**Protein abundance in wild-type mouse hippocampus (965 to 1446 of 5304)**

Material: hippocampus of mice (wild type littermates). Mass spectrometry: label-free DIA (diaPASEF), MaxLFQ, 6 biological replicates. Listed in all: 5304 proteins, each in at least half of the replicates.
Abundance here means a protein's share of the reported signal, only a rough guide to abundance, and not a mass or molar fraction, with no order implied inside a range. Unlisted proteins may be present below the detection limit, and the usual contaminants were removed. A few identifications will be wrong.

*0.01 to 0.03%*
gene name	accession	protein
Abca7	Q91V24	ATP-binding cassette sub-family A member 7
Abcb7	Q61102	Iron-sulfur clusters transporter ABCB7, mitochondrial
Abcb8	Q9CXJ4	Mitochondrial potassium channel ATP-binding subunit
Abhd12	Q99LR1	Lysophosphatidylserine lipase ABHD12
Abhd16a	Q9Z1Q2	Phosphatidylserine lipase ABHD16A
Ablim1	Q8K4G5	Actin-binding LIM protein 1
Abr	Q5SSL4	Active breakpoint cluster region-related protein
Acaa1a	Q921H8	3-ketoacyl-CoA thiolase A, peroxisomal
Acadl	P51174	Long-chain specific acyl-CoA dehydrogenase, mitochondrial
Acadsb	Q9DBL1	Short/branched chain specific acyl-CoA dehydrogenase, mitochondrial
Acot2	Q9QYR9	Acyl-coenzyme A thioesterase 2, mitochondrial
Acsbg1	Q99PU5	Long-chain-fatty-acid--CoA ligase ACSBG1
Acsl1	P41216	Long-chain-fatty-acid--CoA ligase 1
Actn4	P57780	Alpha-actinin-4
Actr1b	Q8R5C5	Beta-centractin
Acyp1	P56376	Acylphosphatase-1
Adam11	Q9R1V4	Disintegrin and metalloproteinase domain-containing protein 11
Adcy9	P51830	Adenylate cyclase type 9
Adgrl1	Q80TR1	Adhesion G protein-coupled receptor L1
Adss2	P46664	Adenylosuccinate synthetase isozyme 2
Afdn	Q9QZQ1	Afadin
Agap2	Q3UHD9	Arf-GAP with GTPase, ANK repeat and PH domain-containing protein 2
Agpat1	O35083	1-acyl-sn-glycerol-3-phosphate acyltransferase alpha
Ahcy	P50247	Adenosylhomocysteinase
Ahcyl2	Q68FL4	Putative adenosylhomocysteinase 3
Ahsa1	Q8BK64	Activator of 90 kDa heat shock protein ATPase homolog 1
Ajm1	A2AJA9	Apical junction component 1 homolog
Ak5	Q920P5	Adenylate kinase isoenzyme 5
Akap5	D3YVF0	A-kinase anchor protein 5
Akr1b1	P45376	Aldo-keto reductase family 1 member B1
Akr1e2	Q9DCT1	1,5-anhydro-D-fructose reductase
Akr7a2	Q8CG76	Aflatoxin B1 aldehyde reductase member 2
Alb	P07724	Albumin
Aldh4a1	Q8CHT0	Delta-1-pyrroline-5-carboxylate dehydrogenase, mitochondrial
Aldh7a1	Q9DBF1	Alpha-aminoadipic semialdehyde dehydrogenase
Alg2	Q9DBE8	Alpha-1,3/1,6-mannosyltransferase ALG2
Alyref	O08583	THO complex subunit 4
Ap1m1	P35585	AP-1 complex subunit mu-1
Ap3b2	Q9JME5	AP-3 complex subunit beta-2
Ap3m2	Q8R2R9	AP-3 complex subunit mu-2
Apmap	Q9D7N9	Adipocyte plasma membrane-associated protein
Aqp4	P55088	Aquaporin-4
Arhgef2	Q60875	Rho guanine nucleotide exchange factor 2
Arl15	Q8BGR6	ADP-ribosylation factor-like protein 15
Arl3	Q9WUL7	ADP-ribosylation factor-like protein 3
Armc1	Q9D7A8	Armadillo repeat-containing protein 1
Armc10	Q9D0L7	Armadillo repeat-containing protein 10
Arsb	P50429	Arylsulfatase B
Asah1	Q9WV54	Acid ceramidase
Atad1	Q9D5T0	Outer mitochondrial transmembrane helix translocase
Bcl2l13	P59017	Bcl-2-like protein 13
Bcs1l	Q9CZP5	Mitochondrial chaperone BCS1
Blmh	Q8R016	Bleomycin hydrolase
Brinp1	Q920P3	BMP/retinoic acid-inducible neural-specific protein 1
Ca4	Q64444	Carbonic anhydrase 4
Cab39	Q06138	Calcium-binding protein 39
Cacna1e	Q61290	Voltage-dependent R-type calcium channel subunit alpha-1E
Cacnb1	Q8R3Z5	Voltage-dependent L-type calcium channel subunit beta-1
Cacng2	O88602	Voltage-dependent calcium channel gamma-2 subunit
Calb1	P12658	Calbindin
Cask	O70589	Peripheral plasma membrane protein CASK
Caskin1	Q6P9K8	Caskin-1
Ccny	Q8BGU5	Cyclin-Y
Cd81	P35762	CD81 antigen
Cd82	P40237	CD82 antigen
Cd9	P40240	CD9 antigen
Cdc37	Q61081	Hsp90 co-chaperone Cdc37
Cds2	Q99L43	Phosphatidate cytidylyltransferase 2
Chmp1a	Q921W0	Charged multivesicular body protein 1a
Chmp4b	Q9D8B3	Charged multivesicular body protein 4b
Ckap4	Q8BMK4	Cytoskeleton-associated protein 4
Clic4	Q9QYB1	Chloride intracellular channel protein 4
Clpp	O88696	ATP-dependent Clp protease proteolytic subunit, mitochondrial
Clybl	Q8R4N0	Citramalyl-CoA lyase, mitochondrial
Cndp2	Q9D1A2	Cytosolic non-specific dipeptidase
Cnpy2	Q9QXT0	Protein canopy homolog 2
Cntnap2	Q9CPW0	Contactin-associated protein-like 2
Coa3	Q9D2R6	Cytochrome c oxidase assembly factor 3 homolog, mitochondrial
Comtd1	Q8BIG7	Catechol O-methyltransferase domain-containing protein 1
Cops4	O88544	COP9 signalosome complex subunit 4
Coq7	P97478	NADPH-dependent 3-demethoxyubiquinone 3-hydroxylase, mitochondrial
Coq9	Q8K1Z0	Ubiquinone biosynthesis protein COQ9, mitochondrial
Coro1b	Q9WUM3	Coronin-1B
Coro2b	Q8BH44	Coronin-2B
Cpd	O89001	Carboxypeptidase D
Cpne1	Q8C166	Copine-1
Cpne7	Q0VE82	Copine-7
Cpt1c	Q8BGD5	Palmitoyl thioesterase CPT1C
Crkl	P47941	Crk-like protein
Cryab	P23927	Alpha-crystallin B chain
Cryz	P47199	Quinone oxidoreductase
Csnk2a1	Q60737	Casein kinase II subunit alpha
Csnk2b	P67871	Casein kinase II subunit beta
Cst3	P21460	Cystatin-C
Ctnna1	P26231	Catenin alpha-1
Ctnnd2	O35927	Catenin delta-2
Cyb5a	P56395	Cytochrome b5
Cyth2	P63034	Cytohesin-2
D430041D05Rik	A0A2R8VKG2	RIKEN cDNA D430041D05 gene
Dars1	Q922B2	Aspartate--tRNA ligase, cytoplasmic
Dbt	P53395	Lipoamide acyltransferase component of branched-chain alpha-keto acid dehydrogenase complex, mitochondrial
Dclk2	Q6PGN3	Serine/threonine-protein kinase DCLK2
Dctn3	Q9Z0Y1	Dynactin subunit 3
Ddx3x	Q62167	ATP-dependent RNA helicase DDX3X
Ddx5	Q61656	Probable ATP-dependent RNA helicase DDX5
Dgkb	Q6NS52	Diacylglycerol kinase beta
Dhodh	O35435	Dihydroorotate dehydrogenase (quinone), mitochondrial
Dhrs1	Q99L04	Dehydrogenase/reductase SDR family member 1
Dlg1	Q811D0	Disks large homolog 1
Dlgap2	Q8BJ42	Disks large-associated protein 2
Dnaja1	P63037	DnaJ homolog subfamily A member 1
Dnajb6	O54946	DnaJ homolog subfamily B member 6
Dnajc11	Q5U458	DnaJ homolog subfamily C member 11
Dock4	P59764	Dedicator of cytokinesis protein 4
Dock9	Q8BIK4	Dedicator of cytokinesis protein 9
Dpp10	Q6NXK7	Inactive dipeptidyl peptidase 10
Dtna	Q9D2N4	Dystrobrevin alpha
Dync1li1	Q8R1Q8	Cytoplasmic dynein 1 light intermediate chain 1
Ech1	O35459	Delta(3,5)-Delta(2,4)-dienoyl-CoA isomerase, mitochondrial
Eci1	P42125	Enoyl-CoA delta isomerase 1, mitochondrial
Eci2	Q9WUR2	Enoyl-CoA delta isomerase 2
Eef1b	O70251	Elongation factor 1-beta
Eef1d	P57776	Elongation factor 1-delta
Efr3b	Q6ZQ18	Protein EFR3 homolog B
Ehd1	Q9WVK4	EH domain-containing protein 1
Ehd4	Q9EQP2	EH domain-containing protein 4
Eif4a2	P10630	Eukaryotic initiation factor 4A-II
Eif4h	Q9WUK2	Eukaryotic translation initiation factor 4H
Eif5a	P63242	Eukaryotic translation initiation factor 5A-1
Elfn2	Q68FM6	Protein phosphatase 1 regulatory subunit 29
Elmo2	Q8BHL5	Engulfment and cell motility protein 2
Elob	P62869	Elongin-B
Emd	O08579	Emerin
Ensa	P60840	Alpha-endosulfine
Epn2	Q8CHU3	Epsin-2
Eps15l1	Q60902	Epidermal growth factor receptor substrate 15-like 1
Esd	Q9R0P3	S-formylglutathione hydrolase
Exoc4	O35382	Exocyst complex component 4
Exoc7	O35250	Exocyst complex component 7
F3	P20352	Tissue factor
Fabp7	P51880	Fatty acid-binding protein, brain
Fahd2a	Q3TC72	Oxaloacetate tautomerase Fahd2a, mitochondrial
Fam162a	Q9D6U8	Protein FAM162A
Fasn	P19096	Fatty acid synthase
Fbxo2	Q80UW2	F-box only protein 2
Fech	P22315	Ferrochelatase, mitochondrial
Fermt3	Q8K1B8	Fermitin family homolog 3
Fgf12	P61329	Fibroblast growth factor 12
Fis1	Q9CQ92	Mitochondrial fission 1 protein
Fkbp8	O35465	Peptidyl-prolyl cis-trans isomerase FKBP8
Fn3krp	Q8K274	Ketosamine-3-kinase
Fundc2	Q9D6K8	FUN14 domain-containing protein 2
Fus	P56959	RNA-binding protein FUS
Gabbr1	Q9WV18	Gamma-aminobutyric acid type B receptor subunit 1
Gabra5	Q8BHJ7	Gamma-aminobutyric acid receptor subunit alpha-5
Gabrg2	P22723	Gamma-aminobutyric acid receptor subunit gamma-2
Gad1	P48318	Glutamate decarboxylase 1
Gad2	P48320	Glutamate decarboxylase 2
Gak	Q99KY4	Cyclin-G-associated kinase
Gars1	Q9CZD3	Glycine--tRNA ligase
Gas7	Q60780	Growth arrest-specific protein 7
Gcdh	Q60759	Glutaryl-CoA dehydrogenase, mitochondrial
Gcsh	Q91WK5	Glycine cleavage system H protein, mitochondrial
Gdpd1	Q9CRY7	Lysophospholipase D GDPD1
Glod4	Q9CPV4	Glyoxalase domain-containing protein 4
Glrx	Q9QUH0	Glutaredoxin-1
Glrx3	Q9CQM9	Glutaredoxin-3
Glrx5	Q80Y14	Glutaredoxin-related protein 5, mitochondrial
Gmpr	Q9DCZ1	GMP reductase 1
Gnl1	P36916	Guanine nucleotide-binding protein-like 1
Gpc4	P51655	Glypican-4
Gpcpd1	Q8C0L9	Glycerophosphocholine phosphodiesterase GPCPD1
Gpx4	O70325	Phospholipid hydroperoxide glutathione peroxidase GPX4
Grb2	Q60631	Growth factor receptor-bound protein 2
Grhpr	Q91Z53	Glyoxylate reductase/hydroxypyruvate reductase
Grin2a	P35436	Glutamate receptor ionotropic, NMDA 2A
Grk2	Q99MK8	Beta-adrenergic receptor kinase 1
Grm2	Q14BI2	Metabotropic glutamate receptor 2
Grm3	Q9QYS2	Metabotropic glutamate receptor 3
Grpel1	Q99LP6	GrpE protein homolog 1, mitochondrial
Gsta4	P24472	Glutathione S-transferase A4
Gsto1	O09131	Glutathione S-transferase omega-1
H1-0	P10922	Histone H1.0
Hacd3	Q8K2C9	Very-long-chain (3R)-3-hydroxyacyl-CoA dehydratase 3
Hagh	Q99KB8	Hydroxyacylglutathione hydrolase, mitochondrial
Hcn1	O88704	Potassium/sodium hyperpolarization-activated cyclic nucleotide-gated channel 1
Hdhd2	Q3UGR5	Haloacid dehalogenase-like hydrolase domain-containing protein 2
Hebp1	Q9R257	Heme-binding protein 1
Hexb	P20060	Beta-hexosaminidase subunit beta
Hgs	Q99LI8	Hepatocyte growth factor-regulated tyrosine kinase substrate
Hibadh	Q99L13	3-hydroxyisobutyrate dehydrogenase, mitochondrial
Hmgb1	P63158	High mobility group protein B1
Hmox2	O70252	Heme oxygenase 2
Hnrnpa1	P49312	Heterogeneous nuclear ribonucleoprotein A1
Hnrnpd	Q60668	Heterogeneous nuclear ribonucleoprotein D0
Hnrnpk	P61979	Heterogeneous nuclear ribonucleoprotein K
Hnrnpu	Q8VEK3	Heterogeneous nuclear ribonucleoprotein U
Homer2	Q9QWW1	Homer protein homolog 2
Hsbp1	Q9CQZ1	Heat shock factor-binding protein 1
Hsd17b12	O70503	Very-long-chain 3-oxoacyl-CoA reductase
Hsd17b4	P51660	Peroxisomal multifunctional enzyme type 2
Hsdl1	Q8BTX9	Inactive hydroxysteroid dehydrogenase-like protein 1
Hspa1b/Hspa1a	P17879	Heat shock 70 kDa protein 1B
Hycc2	Q8C729	Hyccin 2
Idh1	O88844	Isocitrate dehydrogenase [NADP] cytoplasmic
Itm2c	Q91VK4	Integral membrane protein 2C
Itpr1	P11881	Inositol 1,4,5-trisphosphate-gated calcium channel ITPR1
Itsn1	Q9Z0R4	Intersectin-1
Jam3	Q9D8B7	Junctional adhesion molecule C
Kalrn	A2CG49	Kalirin
Kbtbd11	Q8BNW9	Kelch repeat and BTB domain-containing protein 11
Kgd4	Q9CQX8	Alpha-ketoglutarate dehydrogenase component 4
Kiaa1671	Q8BRV5	Uncharacterized protein KIAA1671
Kif21a	Q9QXL2	Kinesin-like protein KIF21A
Kif3b	Q61771	Kinesin-like protein KIF3B
Kif5b	Q61768	Kinesin-1 heavy chain
Klc1	O88447	Kinesin light chain 1
Kpnb1	P70168	Importin subunit beta-1
Lamp1	P11438	Lysosome-associated membrane glycoprotein 1
Lamtor1	Q9CQ22	Ragulator complex protein LAMTOR1
Lancl2	Q9JJK2	LanC-like protein 2
Lrp1	Q91ZX7	Prolow-density lipoprotein receptor-related protein 1
Lrp4	Q8VI56	Low-density lipoprotein receptor-related protein 4
Lrpprc	Q6PB66	Leucine-rich PPR motif-containing protein, mitochondrial
Lrrc4b	P0C192	Leucine-rich repeat-containing protein 4B
Lrrc8d	Q8BGR2	Volume-regulated anion channel subunit LRRC8D
Lyrm4	Q8K215	LYR motif-containing protein 4
M6pr	P24668	Cation-dependent mannose-6-phosphate receptor
Madd	Q80U28	MAP kinase-activating death domain protein
Map1s	Q8C052	Microtubule-associated protein 1S
Map2k4	P47809	Dual specificity mitogen-activated protein kinase kinase 4
Mapk3	Q63844	Mitogen-activated protein kinase 3
Mark2	Q05512	Serine/threonine-protein kinase MARK2
Mccc1	Q99MR8	Methylcrotonoyl-CoA carboxylase subunit alpha, mitochondrial
Mccc2	Q3ULD5	Methylcrotonoyl-CoA carboxylase beta chain, mitochondrial
Me1	P06801	NADP-dependent malic enzyme
Mecr	Q9DCS3	Enoyl-[acyl-carrier-protein] reductase, mitochondrial
Mfn2	Q80U63	Mitofusin-2
Micu3	Q9CTY5	Calcium uptake protein 3, mitochondrial
Mink1	Q9JM52	Misshapen-like kinase 1
Mlec	Q6ZQI3	Malectin
Mmut	P16332	Methylmalonyl-CoA mutase, mitochondrial
Mob4	Q6PEB6	MOB-like protein phocein
Mras	O08989	Ras-related protein M-Ras
Mrps26	Q80ZS3	Small ribosomal subunit protein mS26
Msn	P26041	Moesin
Mtfp1	Q9CRB8	Mitochondrial fission process protein 1
Mtnd5	P03921	NADH-ubiquinone oxidoreductase chain 5
Mtx1	P47802	Metaxin-1
Nap1l1	P28656	Nucleosome assembly protein 1-like 1
Nap1l4	Q78ZA7	Nucleosome assembly protein 1-like 4
Nars1	Q8BP47	Asparagine--tRNA ligase, cytoplasmic
Nbea	Q9EPN1	Neurobeachin
Nceh1	Q8BLF1	Neutral cholesterol ester hydrolase 1
Nck2	O55033	Cytoplasmic protein NCK2
Ncln	Q8VCM8	BOS complex subunit NCLN
Ndrg1	Q62433	Protein NDRG1
Ndufa3	Q9CQ91	NADH dehydrogenase [ubiquinone] 1 alpha subcomplex subunit 3
Ndufb2	Q9CPU2	NADH dehydrogenase [ubiquinone] 1 beta subcomplex subunit 2, mitochondrial
Neb	A0A571BF58	SH3 domain-containing protein
Necap2	Q9D1J1	Adaptin ear-binding coat-associated protein 2
Nedd4l	Q8CFI0	E3 ubiquitin-protein ligase NEDD4-like
Nefh	P19246	Neurofilament heavy polypeptide
Nfu1	Q9QZ23	NFU1 iron-sulfur cluster scaffold homolog, mitochondrial
Nipsnap3b	Q9CQE1	Protein NipSnap homolog 3B
Nrgn	P60761	Neurogranin
Nrn1	Q8CFV4	Neuritin
Nrxn1	Q9CS84	Neurexin-1
Nsfl1c	Q9CZ44	NSFL1 cofactor p47
Ntrk2	P15209	BDNF/NT-3 growth factors receptor
Ntrk3	Q6VNS1	NT-3 growth factor receptor
Nudc	O35685	Nuclear migration protein nudC
Nutf2	P61971	Nuclear transport factor 2
Oat	P29758	Ornithine aminotransferase, mitochondrial
Ola1	Q9CZ30	Obg-like ATPase 1
Pa2g4	P50580	Proliferation-associated protein 2G4
Pacsin2	Q9WVE8	Protein kinase C and casein kinase substrate in neurons protein 2
Pakap	O54931	PALM2-AKAP2 fusion protein
Pcyox1	Q9CQF9	Prenylcysteine oxidase 1
Pdap1	Q3UHX2	28 kDa heat- and acid-stable phosphoprotein
Pde1a	Q61481	Dual specificity calcium/calmodulin-dependent 3',5'-cyclic nucleotide phosphodiesterase 1A
Pde2a	Q922S4	cGMP-dependent 3',5'-cyclic phosphodiesterase
Pdia4	P08003	Protein disulfide-isomerase A4
Pdk1	Q8BFP9	[Pyruvate dehydrogenase (acetyl-transferring)] kinase isozyme 1, mitochondrial
Pdk2	Q9JK42	[Pyruvate dehydrogenase (acetyl-transferring)] kinase isozyme 2, mitochondrial
Pgam5	Q8BX10	Serine/threonine-protein phosphatase PGAM5, mitochondrial
Pgs1	Q8BHF7	CDP-diacylglycerol--glycerol-3-phosphate 3-phosphatidyltransferase, mitochondrial
Phactr1	Q2M3X8	Phosphatase and actin regulator 1
Pi4ka	E9Q3L2	Phosphatidylinositol 4-kinase alpha
Pin1	Q9QUR7	Peptidyl-prolyl cis-trans isomerase NIMA-interacting 1
Pip4k2b	Q80XI4	Phosphatidylinositol 5-phosphate 4-kinase type-2 beta
Pkp4	Q68FH0	Plakophilin-4
Pls3	Q99K51	Plastin-3
Plxna1	P70206	Plexin-A1
Por	P37040	NADPH--cytochrome P450 reductase
Ppa1	Q9D819	Inorganic pyrophosphatase
Ppa2	Q91VM9	Inorganic pyrophosphatase 2, mitochondrial
Ppfia2	Q8BSS9	Liprin-alpha-2
Ppfia3	P60469	Liprin-alpha-3
Ppid	Q9CR16	Peptidyl-prolyl cis-trans isomerase D
Ppm1e	Q80TL0	Protein phosphatase 1E
Ppme1	Q8BVQ5	Protein phosphatase methylesterase 1
Ppp1ca	P62137	Serine/threonine-protein phosphatase PP1-alpha catalytic subunit
Ppp1cc	P63087	Serine/threonine-protein phosphatase PP1-gamma catalytic subunit
Ppp2r5c	Q60996	Serine/threonine-protein phosphatase 2A 56 kDa regulatory subunit gamma isoform
Ppp2r5e	Q61151	Serine/threonine-protein phosphatase 2A 56 kDa regulatory subunit epsilon isoform
Prickle2	Q80Y24	Prickle-like protein 2
Prkaca	P05132	cAMP-dependent protein kinase catalytic subunit alpha
Prkar1a	Q9DBC7	cAMP-dependent protein kinase type I-alpha regulatory subunit
Prkcq	Q02111	Protein kinase C theta type
Prkcsh	O08795	Glucosidase 2 subunit beta
Prpf8	Q99PV0	Pre-mRNA-processing-splicing factor 8
Prrt3	Q6PE13	Proline-rich transmembrane protein 3
Psap	Q61207	Prosaposin
Psma4	Q9R1P0	Proteasome subunit alpha type-4
Psma5	Q9Z2U1	Proteasome subunit alpha type-5
Psma6	Q9QUM9	Proteasome subunit alpha type-6
Psmb1	O09061	Proteasome subunit beta type-1
Psmb2	Q9R1P3	Proteasome subunit beta type-2
Psmb4	P99026	Proteasome subunit beta type-4
Psmc3	O88685	26S proteasome regulatory subunit 6A
Psmc5	P62196	26S proteasome regulatory subunit 8
Ptk2b	Q9QVP9	Protein-tyrosine kinase 2-beta
Ptpra	P18052	Receptor-type tyrosine-protein phosphatase alpha
Ptprd	Q64487	Receptor-type tyrosine-protein phosphatase delta
Pycr2	Q922Q4	Pyrroline-5-carboxylate reductase 2
Pygm	Q9WUB3	Glycogen phosphorylase, muscle form
Rab15	Q8K386	Ras-related protein Rab-15
Rab21	P35282	Ras-related protein Rab-21
Rab23	P35288	Ras-related protein Rab-23
Rab27b	Q99P58	Ras-related protein Rab-27B
Rab31	Q921E2	Ras-related protein Rab-31
Rab33b	O35963	Ras-related protein Rab-33B
Rab8b	P61028	Ras-related protein Rab-8B
Rab9b	Q8BHH2	Ras-related protein Rab-9B
Rabl6	Q5U3K5	Rab-like protein 6
Rad23b	P54728	UV excision repair protein RAD23 homolog B
Ranbp1	P34022	Ran-specific GTPase-activating protein
Rapgef2	Q8CHG7	Rap guanine nucleotide exchange factor 2
Rasal1	Q9Z268	RasGAP-activating-like protein 1
Rdh14	Q9ERI6	Retinol dehydrogenase 14
Reep5	Q60870	Receptor expression-enhancing protein 5
Rgs7bp	Q8BQP9	Regulator of G-protein signaling 7-binding protein
Rheb	Q921J2	GTP-binding protein Rheb
Rhog	P84096	Rho-related GTP-binding protein RhoG
Rhot2	Q8JZN7	Mitochondrial Rho GTPase 2
Rimoc1	Q8BR90	RAB7A-interacting MON1-CCZ1 complex subunit 1
Rmdn3	Q3UJU9	Regulator of microtubule dynamics protein 3
Robo1	O89026	Roundabout homolog 1
Rogdi	Q3TDK6	Protein rogdi homolog
Rpl15	Q9CZM2	Large ribosomal subunit protein eL15
Rpl17	Q9CPR4	Large ribosomal subunit protein uL22
Rpl18a	P62717	Large ribosomal subunit protein eL20
Rpl23	P62830	Large ribosomal subunit protein uL14
Rpl28	P41105	Large ribosomal subunit protein eL28
Rpl29	P47915	Large ribosomal subunit protein eL29
Rpl32	P62911	Large ribosomal subunit protein eL32
Rpl34	Q9D1R9	Large ribosomal subunit protein eL34
Rpl35a	O55142	Large ribosomal subunit protein eL33
Rpl36	P47964	Large ribosomal subunit protein eL36
Rpl5	P47962	Large ribosomal subunit protein uL18
Rpl7	P14148	Large ribosomal subunit protein uL30
Rpn2	Q9DBG6	Dolichyl-diphosphooligosaccharide--protein glycosyltransferase subunit 2
Rps10	P63325	Small ribosomal subunit protein eS10
Rps17	P63276	Small ribosomal subunit protein eS17
Rps2	P25444	Small ribosomal subunit protein uS5
Rps20	P60867	Small ribosomal subunit protein uS10
Rps23	P62267	Small ribosomal subunit protein uS12
Rps24	P62849	Small ribosomal subunit protein eS24
Rps27	Q6ZWU9	Small ribosomal subunit protein eS27
Rps27l	Q6ZWY3	Small ribosomal subunit protein eS27-like
Rps5	P97461	Small ribosomal subunit protein uS7
Rps7	P62082	Small ribosomal subunit protein eS7
Rtcb	Q99LF4	RNA-splicing ligase RtcB homolog
Rufy3	Q9D394	Protein RUFY3
Ryr2	E9Q401	Ryanodine receptor 2
S1pr1	O08530	Sphingosine 1-phosphate receptor 1
Sacm1l	Q9EP69	Phosphatidylinositol-3-phosphatase SAC1
Sacs	Q9JLC8	Sacsin
Sars1	P26638	Serine--tRNA ligase, cytoplasmic
Sbf1	Q6ZPE2	Myotubularin-related protein 5
Scai	Q8C8N2	Protein SCAI
Scamp4	Q9JKV5	Secretory carrier-associated membrane protein 4
Scn1b	P97952	Sodium channel regulatory subunit beta-1
Sdcbp	O08992	Syntenin-1
Sdr39u1	Q5M8N4	Epimerase family protein SDR39U1
Sec14l2	Q99J08	SEC14-like protein 2
Septin2	P42208	Septin-2
Sh3bgrl	Q9JJU8	Adapter Sh3bgrl
Shank3	Q4ACU6	SH3 and multiple ankyrin repeat domains protein 3
Shisa6	Q3UH99	Protein shisa-6
Shisa7	Q8C3Q5	Protein shisa-7
Sik3	Q6P4S6	Serine/threonine-protein kinase SIK3
Slc12a2	P55012	Solute carrier family 12 member 2
Slc16a1	P53986	Monocarboxylate transporter 1
Slc1a4	O35874	Neutral amino acid transporter A
Slc24a4	Q8CGQ8	Sodium/potassium/calcium exchanger 4
Slc25a1	Q8JZU2	Tricarboxylate transport protein, mitochondrial
Slc25a13	Q9QXX4	Electrogenic aspartate/glutamate antiporter SLC25A13, mitochondrial
Slc25a20	Q9Z2Z6	Mitochondrial carnitine/acylcarnitine carrier protein
Slc25a27	Q9D6D0	Mitochondrial uncoupling protein 4
Slc25a46	Q9CQS4	Mitochondrial outer membrane protein SLC25A46
Slc27a1	Q60714	Long-chain fatty acid transport protein 1
Slc30a3	P97441	Probable proton-coupled zinc antiporter SLC30A3
Slc38a3	Q9DCP2	Sodium-coupled neutral amino acid transporter 3
Slc44a2	Q8BY89	Choline transporter-like protein 2
Slc6a7	Q6PGE7	Sodium-dependent proline transporter
Slc7a14	Q8BXR1	Solute carrier family 7 member 14
Slc7a5	Q9Z127	Large neutral amino acids transporter small subunit 1
Slk	O54988	STE20-like serine/threonine-protein kinase
Smpd3	Q9JJY3	Sphingomyelin phosphodiesterase 3
Snap47	Q8R570	Synaptosomal-associated protein 47
Snph	Q80U23	Syntaphilin
Snx2	Q9CWK8	Sorting nexin-2
Snx3	O70492	Sorting nexin-3
Spr	Q64105	Sepiapterin reductase
Sptb	P15508	Spectrin beta chain, erythrocytic
Srgap3	Q812A2	SLIT-ROBO Rho GTPase-activating protein 3
Srm	Q64674	Spermidine synthase
Srr	Q9QZX7	Serine racemase
Srsf3	P84104	Serine/arginine-rich splicing factor 3
Ssr1	Q9CY50	Translocon-associated protein subunit alpha
Ssr4	Q62186	Translocon-associated protein subunit delta
St13	Q99L47	Hsc70-interacting protein
Strn4	P58404	Striatin-4
Stxbp5	Q8K400	Syntaxin-binding protein 5
Svip	Q3UZP4	Small VCP/p97-interacting protein
Syn3	Q8JZP2	Synapsin-3
Syne1	Q6ZWR6	Nesprin-1
Synj2bp	Q9D6K5	Synaptojanin-2-binding protein
Syt12	Q920N7	Synaptotagmin-12
Taldo1	Q93092	Transaldolase
Tbc1d10b	Q8BHL3	TBC1 domain family member 10B
Tecpr1	Q80VP0	Tectonin beta-propeller repeat-containing protein 1
Tf	Q921I1	Serotransferrin
Tfam	P40630	Transcription factor A, mitochondrial
Tfg	Q9Z1A1	PB1 domain-containing protein
Timm10b	Q9WV96	Mitochondrial import inner membrane translocase subunit Tim10 B
Timm22	Q9CQ85	Mitochondrial import inner membrane translocase subunit Tim22
Timm29	Q8BGX2	Mitochondrial import inner membrane translocase subunit Tim29
Timm50	Q9D880	Mitochondrial import inner membrane translocase subunit TIM50
Tln2	Q71LX4	Talin-2
Tmcc2	Q80W04	Transmembrane and coiled-coil domains protein 2
Tmed9	Q99KF1	Transmembrane emp24 domain-containing protein 9
Tmem126a	Q9D8Y1	Transmembrane protein 126A
Tmem160	Q9D938	Transmembrane protein 160
Tmem186	Q9CR76	Transmembrane protein 186
Tmem35a	Q9D328	Novel acetylcholine receptor chaperone
Tmx2	Q9D710	Thioredoxin-related transmembrane protein 2
Tmx3	Q8BXZ1	Protein disulfide-isomerase TMX3
Tmx4	Q8C0L0	Thioredoxin-related transmembrane protein 4
Tollip	Q9QZ06	Toll-interacting protein
Tomm22	Q9CPQ3	Mitochondrial import receptor subunit TOM22 homolog
Tpd52	Q62393	Tumor protein D52
Tprg1l	Q9DBS2	Tumor protein p63-regulated gene 1-like protein
Trappc3	O55013	Trafficking protein particle complex subunit 3
Trim2	Q9ESN6	Tripartite motif-containing protein 2
Tst	P52196	Thiosulfate sulfurtransferase
Ttc7b	E9Q6P5	Tetratricopeptide repeat protein 7B
Ttn	A2ASS6	Titin
Ttr	P07309	Transthyretin
Tubb1	A2AQ07	Tubulin beta-1 chain
Twf1	Q91YR1	Twinfilin-1
Txn2	P97493	Thioredoxin, mitochondrial
Txnl1	Q8CDN6	Thioredoxin-like protein 1
Ube2i	P63280	SUMO-conjugating enzyme UBC9
Ube2l3	P68037	Ubiquitin-conjugating enzyme E2 L3
Ube2m	P61082	NEDD8-conjugating enzyme Ubc12
Ubqln1	Q8R317	Ubiquilin-1
Ufm1	P61961	Ubiquitin-fold modifier 1
Usp14	Q9JMA1	Ubiquitin carboxyl-terminal hydrolase 14
Vamp1	Q62442	Vesicle-associated membrane protein 1
Vat1	Q62465	Synaptic vesicle membrane protein VAT-1 homolog
Vps26a	P40336	Vacuolar protein sorting-associated protein 26A
Vps29	Q9QZ88	Vacuolar protein sorting-associated protein 29
Vps4a	Q8VEJ9	Vacuolar protein sorting-associated protein 4A
Wasl	Q91YD9	Actin nucleation-promoting factor WASL
Wbp2	P97765	WW domain-binding protein 2
Wdr37	Q8CBE3	WD repeat-containing protein 37
Yars1	Q91WQ3	Tyrosine--tRNA ligase, cytoplasmic
Ykt6	Q9CQW1	Synaptobrevin homolog YKT6
Yme1l1	O88967	ATP-dependent zinc metalloprotease YME1L1